# Bacteroides thetaiotaomicron BT_2626, SusC homolog

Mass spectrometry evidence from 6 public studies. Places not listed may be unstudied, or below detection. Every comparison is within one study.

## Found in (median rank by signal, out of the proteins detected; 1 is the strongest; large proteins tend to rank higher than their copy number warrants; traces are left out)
  cultured cells: no. 630 of 2000 (3 studies, 140 to 1200)
  cultured cells (Bacteroides thetaiotaomicron with Agathobacter rectalis): no. 1100 of 2000 (1 study)

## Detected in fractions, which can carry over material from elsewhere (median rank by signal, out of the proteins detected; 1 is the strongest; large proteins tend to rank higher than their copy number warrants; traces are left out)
  cultured cells, outer membrane vesicles: no. 150 of 760 (1 study)
  cultured cells, membranes: no. 740 of 3200 (1 study)

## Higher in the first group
  Bacteroides thetaiotaomicron VPI-5482 cultures in minimal medium; yeast protein vs glucose as sole carbon source: 76-fold (n=3)
  whole cells of Bacteroides thetaiotaomicron VPI-5482; rokA (glucokinase) deletion vs wild type: 3.3-fold (n=5)
  whole cells of Bacteroides thetaiotaomicron VPI-5482; rokA deletion in ppGpp0 background vs ppGpp0 alone: 6.2-fold (n=6)

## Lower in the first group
  Bacteroides thetaiotaomicron VPI-5482 cultures in minimal medium; egg-white protein vs yeast protein as sole carbon source: 49-fold (n=4)
  outer membrane vesicles from cultures of Bacteroides thetaiotaomicron VPI-5482; glucose-6-phosphate dehydrogenase (BT1221) deletion vs wild type: 5.2-fold (n=5)
  whole cells of Bacteroides thetaiotaomicron VPI-5482; BT1221 (G6PDH) deletion vs wild type: 2.8-fold (n=6)